**Chlorocebus sabaeus CAPRIN1 – Cell cycle associated protein 1**

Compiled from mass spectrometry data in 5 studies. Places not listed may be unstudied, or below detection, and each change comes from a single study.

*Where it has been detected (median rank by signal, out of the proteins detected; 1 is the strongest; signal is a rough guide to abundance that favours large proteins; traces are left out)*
* COS-7 cells; no. 430 of 7900 (1 study)
* Vero E6 cells (Chlorocebus sabaeus with Severe acute respiratory syndrome coronavirus 2); no. 700 of 4300 (4 studies, 330 to 1700)
* Vero E6 cells; no. 1100 of 5100 (2 studies, 820 to 1500)